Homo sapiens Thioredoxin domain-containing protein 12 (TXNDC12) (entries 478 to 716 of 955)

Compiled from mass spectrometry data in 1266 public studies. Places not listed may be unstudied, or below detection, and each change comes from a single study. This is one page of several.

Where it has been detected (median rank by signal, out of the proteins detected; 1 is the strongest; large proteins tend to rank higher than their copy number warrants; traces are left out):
- foreskin fibroblasts	rank 1200 of 3000 (3 studies, 1000 to 1900)
- LNCaP-abl cells	rank 970 of 1900 (1 study)
- SD-1 cells	rank 1700 of 5700 (1 study)
- HaCaT cells (Homo sapiens with Human alphaherpesvirus 1)	rank 1700 of 5800 (1 study)
- neutrophils	rank 1200 of 2800 (4 studies, 410 to 1500)
- MOLT-16 cells	rank 1300 of 3400 (1 study)
- NUGC cells	rank 1100 of 2200 (1 study)
- SNU-423 cells	rank 1900 of 6600 (1 study)
- PNT1A cells	rank 1700 of 5300 (1 study)
- CCRF-CEM cells	rank 1400 of 3600 (1 study)
- RERF-LC-KJ cells	rank 1300 of 3300 (1 study)
- urothelial cells	rank 2000 of 7500 (1 study)
- epiretinal membrane	rank 780 of 1200 (1 study)
- WM-266-4 cells	rank 1100 of 2500 (1 study)
- pancreatic islets	rank 1600 of 4700 (3 studies, 1100 to 4700)
- TEX cells	rank 1900 of 6800 (1 study)
- HSB-2 cells	rank 1300 of 3300 (1 study)
- SIG-M5 cells	rank 1800 of 5800 (1 study)
- BT-474 cells	rank 1800 of 5800 (4 studies, 1600 to 2500)
- SNU-C5 cells	rank 2100 of 8000 (1 study)
- urothelial cells (Homo sapiens with BK polyomavirus)	rank 2000 of 7500 (1 study)
- myoblasts	rank 1200 of 2700 (2 studies, 1000 to 1400)
- neuroblastoma cells	rank 1400 of 3800 (1 study)
- HPAC cells	rank 1100 of 2400 (3 studies, 880 to 1500)
- NB1 cells	rank 2100 of 8300 (2 studies, 1500 to 2800)
- frontal cortex	rank 1500 of 3900 (4 studies, 660 to 4000)
- peripheral blood AML blasts	rank 1700 of 5500 (1 study)
- liver spheroids	rank 1800 of 5900 (1 study)
- CD4+CCR6+ T cells	rank 1700 of 5000 (1 study)
- HFFF2 cells	rank 1900 of 6700 (1 study)
- sperm	rank 1600 of 4500 (6 studies, 1100 to 2900)
- MCF7 and T47D cells	rank 2000 of 7400 (1 study)
- T cells	rank 1300 of 3000 (5 studies, 620 to 1800)
- SiHa cells	rank 890 of 1400 (1 study)
- brain	rank 1600 of 4700 (3 studies, 1500 to 2900)
- transplanted colon organoids	rank 1600 of 4700 (1 study)
- dental pulp stem cells	rank 1600 of 4400 (1 study)
- 1321N1 cells	rank 2500 of 11000 (1 study)
- ovarian clear cell carcinoma cells	rank 1800 of 6100 (1 study)
- SK-HEP-1 cells	rank 1400 of 3600 (1 study)
- HFE cells	rank 980 of 1700 (1 study)
- OE19 cells	rank 1400 of 3200 (1 study)
- MNT-1 cells	rank 1800 of 5800 (2 studies, 1500 to 2100)
- SCaBER cells	rank 1800 of 5400 (1 study)
- ECRF24 cells	rank 1400 of 3300 (1 study)
- MKL-1 cells (Homo sapiens with Merkel cell polyomavirus)	rank 1500 of 3900 (1 study)
- VCaP cells	rank 1900 of 6300 (2 studies, 1100 to 2700)
- CD4+ T cells	rank 2100 of 7700 (2 studies, 1700 to 2500)
- Caco-2 cells (Homo sapiens with Severe acute respiratory syndrome coronavirus 2)	rank 1700 of 5100 (4 studies, 1400 to 1800)
- lung tumor	rank 1700 of 4700 (5 studies, 1400 to 1800)
- 143B cells	rank 1600 of 4500 (1 study)
- mature monocyte-derived dendritic cells	rank 1500 of 3800 (1 study)
- adipocytes	rank 1500 of 3700 (2 studies, 830 to 2100)
- A1847 cells	rank 1600 of 4400 (1 study)
- brown adipocytes	rank 1300 of 3100 (1 study)
- HSC-6 cells	rank 1400 of 3200 (1 study)
- Capan-2 cells	rank 1200 of 2400 (3 studies, 1200 to 1500)
- carotid artery	rank 1100 of 2200 (1 study)
- iPSC-derived neurons	rank 2000 of 6900 (5 studies, 730 to 4300)
- SUIT-2.028 cells	rank 1000 of 1700 (1 study)
- ABC-1 cells	rank 1400 of 3300 (1 study)
- adipose tissue mast cells	rank 1300 of 3000 (1 study)
- KM12C cells	rank 2000 of 6800 (1 study)
- jejunal enterocytes	rank 1900 of 6200 (1 study)
- A-498 cells	rank 1800 of 5300 (2 studies, 1300 to 2200)
- hepatocytes	rank 1600 of 4100 (7 studies, 1400 to 2000)
- BT-549 cells	rank 1900 of 5900 (4 studies, 170 to 3200)
- mature monocyte-derived dendritic cells (Homo sapiens with human herpesvirus 1)	rank 1500 of 3800 (1 study)
- pancreatic tumor epithelium	rank 1400 of 3200 (1 study)
- PSN1 cells	rank 2400 of 8900 (1 study)
- exocrine pancreas	rank 1900 of 5800 (2 studies, 1000 to 2800)
- skin mast cells	rank 1300 of 2900 (1 study)
- monocyte-derived mature dendritic cells (Homo sapiens with Human alphaherpesvirus 1)	rank 1600 of 3900 (1 study)
- blood platelets	rank 1100 of 1900 (3 studies, 840 to 1800)
- BT-20 cells	rank 1900 of 6000 (2 studies, 860 to 3000)
- C-33 A cells	rank 930 of 1400 (1 study)
- interventricular septum	rank 1900 of 5400 (1 study)
- macrophages	rank 1500 of 3600 (2 studies, 1200 to 1800)
- pancreatic stellate cells	rank 1300 of 2600 (2 studies, 260 to 2300)
- platelets	rank 1500 of 3500 (5 studies, 1100 to 2000)
- thymus	rank 1400 of 3100 (1 study)
- OVCAR-8 cells	rank 2000 of 6300 (2 studies, 880 to 3100)
- SQ20B cells	rank 1400 of 3200 (1 study)
- skull	rank 1600 of 4200 (2 studies, 1400 to 1800)
- intracellular in epithelial cells (Pseudomonas aeruginosa with Homo sapiens)	rank 1600 of 4200 (1 study)
- brain organoids (Homo sapiens with Oropouche virus)	rank 1800 of 5200 (1 study)
- iPSC-derived neural cells	rank 2300 of 8300 (1 study)
- A549 cells (Homo sapiens with Influenza B virus)	rank 1800 of 5300 (1 study)
- skin-derived mast cells	rank 1600 of 4100 (1 study)
- colon	rank 1700 of 4400 (6 studies, 1400 to 1900)
- LOUCY cells	rank 1500 of 3600 (1 study)
- skeletal muscle	rank 1600 of 3900 (4 studies, 760 to 2300)
- SW48 cells	rank 1500 of 3400 (1 study)
- hTERT RPE-1 cells	rank 2200 of 7100 (3 studies, 870 to 2200)
- sonicate fluid	rank 1300 of 2700 (1 study)
- myotubes	rank 1300 of 2500 (3 studies, 1000 to 2600)
- mammary epithelial and breast cancer cell lines	rank 1700 of 4300 (1 study)
- dentate gyrus	rank 1800 of 4900 (1 study)
- SCC-25 cells	rank 1500 of 3300 (1 study)
- thyroid gland	rank 1600 of 4100 (2 studies, 1500 to 1800)
- glioblastoma tumor	rank 1400 of 3100 (1 study)
- monocyte-derived mature dendritic cells	rank 1600 of 3900 (1 study)
- SEM cells	rank 2300 of 8100 (1 study)
- LNCaP AI cells	rank 2100 of 6700 (1 study)
- amniotic fluid cells	rank 1300 of 2700 (1 study)
- SU-DIPGXIII cells	rank 1300 of 2600 (1 study)
- SUP-T1 cells	rank 1400 of 3100 (1 study)
- organotypic epidermis	rank 2100 of 6700 (1 study)
- cultured breast cell line	rank 2200 of 6900 (1 study)
- OE33 cells	rank 1800 of 4600 (2 studies, 1600 to 1900)
- KCNR cells	rank 2400 of 8700 (1 study)
- tumor pericytes	rank 2000 of 5600 (1 study)
- GSC456 glioblastoma stem cells	rank 2200 of 7000 (1 study)
- liver	rank 1800 of 4800 (14 studies, middle half 1600 to 2000)
- KM12 cells	rank 2000 of 5500 (2 studies, 960 to 3000)
- jejunal mucosa	rank 2100 of 6400 (1 study)
- OKF6/TERT1 cells	rank 1700 of 4100 (1 study)
- carotid atherosclerotic plaque	rank 1500 of 3000 (2 studies, 1100 to 1800)
- TT cells	rank 2400 of 8100 (1 study)
- olfactory neuroepithelial cells	rank 1500 of 2900 (1 study)
- HPB-ALL cells	rank 1500 of 3200 (1 study)
- podocytes	rank 1300 of 2400 (1 study)
- muscle-tendon tissue	rank 1500 of 3000 (1 study)
- primary hepatocytes	rank 2000 of 5400 (2 studies, 1500 to 2500)
- proximal tubular epithelial cells	rank 2200 of 6400 (1 study)
- trophectoderm stem cells	rank 1500 of 3000 (1 study)
- MRC-5 cells	rank 1900 of 4700 (2 studies, 980 to 2800)
- NCI-H660 cells	rank 2700 of 9500 (1 study)
- placenta barrier model	rank 2300 of 7000 (1 study)
- SK-N-BE(2) cells (Homo sapiens with Human alphaherpesvirus 3)	rank 2100 of 5600 (1 study)
- CD34+ bone marrow cells	rank 1800 of 4100 (1 study)
- H1688 cells	rank 1300 of 2200 (1 study)
- intestine	rank 1300 of 2200 (1 study)
- neural stem cell spheroids	rank 1400 of 2600 (1 study)
- mature monocyte-derived dendritic cells (Homo sapiens with human herpesvirus 2)	rank 1700 of 3800 (1 study)
- hepatocyte spheroids	rank 1600 of 3200 (3 studies, 1300 to 2400)
- SCC61 cells	rank 1600 of 3300 (1 study)
- tumor	rank 2200 of 6200 (1 study)
- adrenal gland	rank 2300 of 6900 (2 studies, 1300 to 3400)
- A549 cells (Homo sapiens with Simian adenovirus Y25 with Severe acute respiratory syndrome coronavirus 2)	rank 2300 of 6400 (1 study)
- PC-3 and PC-3M cells	rank 1500 of 2600 (1 study)
- tear fluid	rank 1600 of 3100 (3 studies, 1500 to 1700)
- Patu-T cells	rank 1500 of 2800 (1 study)
- monocyte-derived mature dendritic cells (Homo sapiens with Human alphaherpesvirus 2)	rank 1800 of 3900 (1 study)
- tonsil	rank 2000 of 5000 (1 study)
- ovarian carcinoma	rank 1900 of 4400 (1 study)
- urinary bladder	rank 2000 of 4600 (1 study)
- T2 cells	rank 2000 of 4700 (1 study)
- WPMY-1 cells	rank 1600 of 3100 (1 study)
- ACH-3P cells	rank 1500 of 2600 (1 study)
- left atrium	rank 2100 of 5300 (1 study)
- D283 Med cells	rank 2900 of 9600 (1 study)
- triple-negative breast cancer cells	rank 1400 of 2300 (1 study)
- middle temporal gyrus	rank 1700 of 3200 (1 study)
- HepaRG cells	rank 1400 of 2300 (2 studies, 1300 to 1600)
- trophectoderm-like cells	rank 2800 of 8600 (1 study)
- LM3 cells	rank 2200 of 5300 (1 study)
- low-density neutrophils	rank 1700 of 3200 (1 study)
- dorsolateral prefrontal cortex	rank 1600 of 2800 (1 study)
- glioblastoma stem cells	rank 1600 of 2900 (2 studies, 1600 to 1700)
- hippocampus	rank 1900 of 4100 (1 study)
- WaGa cells (Homo sapiens with Merkel cell polyomavirus)	rank 1900 of 4000 (1 study)
- MOLT-4 cells	rank 2300 of 5600 (2 studies, 2000 to 2500)
- heart left ventricle	rank 2300 of 5500 (3 studies, 1300 to 2600)
- iPSC-derived retinal pigment epithelium	rank 2700 of 7600 (1 study)
- synovial membrane	rank 2600 of 7000 (1 study)
- trophoblast stem cells	rank 2200 of 5200 (2 studies, 1100 to 3400)
- myocardium	rank 2400 of 6000 (1 study)
- anterior lens capsule	rank 2300 of 5500 (1 study)
- infrarenal aorta	rank 1500 of 2300 (1 study)
- visceral adipose tissue	rank 1400 of 2000 (2 studies, 1100 to 1700)
- activated CD4+ T cells	rank 1800 of 3400 (1 study)
- H4 neuroglioma cells	rank 1800 of 3500 (1 study)
- right atrial appendage	rank 2000 of 3900 (1 study)
- thyroid	rank 1500 of 2200 (1 study)
- sensorimotor cortex	rank 1800 of 3200 (1 study)
- Hs 578T cells	rank 2400 of 5600 (2 studies, 1700 to 3000)
- NALM-6 cells	rank 2800 of 8100 (1 study)
- Ishikawa cells	rank 2300 of 5400 (2 studies, 1000 to 3600)
- metastatic pancreatic ductal adenocarcinoma tumor	rank 2600 of 7000 (1 study)
- substantia nigra	rank 2200 of 5000 (2 studies, 1600 to 2900)
- craniopharyngioma	rank 2300 of 5300 (1 study)
- Ewing sarcoma xenograft tumors (Homo sapiens with Mus musculus)	rank 2400 of 5600 (1 study)
- colon mucosa	rank 2000 of 3700 (4 studies, 1800 to 2100)
- WI-38 cells	rank 1600 of 2500 (1 study)
- cerebral cortex	rank 2400 of 5600 (3 studies, 1500 to 3500)
- JJN-3 cells	rank 2900 of 8400 (1 study)
- white matter	rank 2300 of 5200 (2 studies, 2100 to 2500)
- left ventricle	rank 2300 of 5000 (5 studies, 1200 to 2900)
- 1BR3-hTERT cells	rank 2800 of 7400 (1 study)
- right atrium	rank 2400 of 5200 (2 studies, 2000 to 2700)
- MAST109 cells	rank 3000 of 8700 (1 study)
- H226 cells	rank 1800 of 3100 (1 study)
- Flp-In T-REx 293 cells	rank 3000 of 8300 (1 study)
- placental villi (Homo sapiens with Zika virus)	rank 1900 of 3200 (1 study)
- cortical organoids	rank 2300 of 4900 (4 studies, 720 to 4200)
- honeycomb cyst airway	rank 2000 of 3500 (1 study)
- C-28/I2 cells	rank 2000 of 3800 (1 study)
- HFE145 cells	rank 1600 of 2400 (1 study)
- SiHa cells (Homo sapiens with Human papillomavirus type 16)	rank 2100 of 3900 (1 study)
- adrenal medulla	rank 1600 of 2400 (1 study)
- paraganglioma	rank 2000 of 3500 (1 study)
- retinal pigment epithelium	rank 2800 of 7100 (1 study)
- kidney	rank 1900 of 3100 (4 studies, 1300 to 3800)
- SW1710 cells	rank 1700 of 2500 (1 study)
- fibroblasts (Homo sapiens with Murine respirovirus)	rank 2900 of 7300 (1 study)
- occipital cortex	rank 2100 of 3800 (1 study)
- regulatory T cells	rank 1900 of 3100 (1 study)
- A549-hACE2 cells	rank 2800 of 6700 (1 study)
- A549-hACE2 cells (Homo sapiens with Severe acute respiratory syndrome coronavirus 2)	rank 2800 of 6700 (1 study)
- AML blasts	rank 2600 of 5800 (2 studies, 1900 to 3400)
- meninges	rank 1900 of 3100 (1 study)
- NCI-H838 cells	rank 2000 of 3100 (1 study)
- Tig120 fibroblasts	rank 2000 of 3500 (1 study)
- placental villi	rank 2000 of 3200 (1 study)
- epithelial cells	rank 1900 of 2900 (1 study)
- A673 cells	rank 2700 of 5900 (2 studies, 2100 to 3300)
- CD8+ T cell clones	rank 1900 of 2800 (1 study)
- nasal epithelium ALI culture (Homo sapiens with Severe acute respiratory syndrome coronavirus 2)	rank 2300 of 4300 (1 study)
- PeTa cells	rank 2200 of 3700 (1 study)
- MEL202 R625G-DEG cells	rank 3200 of 7900 (1 study)
- bladder cancer cell lines	rank 2500 of 4900 (1 study)
- testis	rank 2700 of 5700 (1 study)
- small airway	rank 1800 of 2600 (1 study)
- femoral artery	rank 2200 of 3600 (1 study)
- RC-K8 cells	rank 3200 of 7800 (1 study)
- motor cortex	rank 2000 of 3000 (1 study)
- nasal epithelium ALI culture	rank 2400 of 4300 (1 study)
- exocrine pancreas parenchyma	rank 2800 of 5900 (1 study)
- prefrontal cortex	rank 3400 of 8500 (1 study)
- MRC-5 cells (Homo sapiens with Simian adenovirus Y25 with Severe acute respiratory syndrome coronavirus 2)	rank 2800 of 5900 (1 study)
- CD3+ T cells	rank 2000 of 3100 (1 study)
- spleen	rank 2100 of 3200 (1 study)
- stem cell-derived cardiomyocyte aggregates	rank 2300 of 4000 (1 study)
- induced regulatory T cells	rank 2200 of 3500 (1 study)
- conventional CD4+ T cells	rank 2000 of 3000 (1 study)
- MFM223 and MDA-MB-231 cells	rank 3100 of 6900 (1 study)
- temporal cortex	rank 2700 of 5300 (1 study)
- internal thoracic artery endothelial cells	rank 2100 of 3000 (1 study)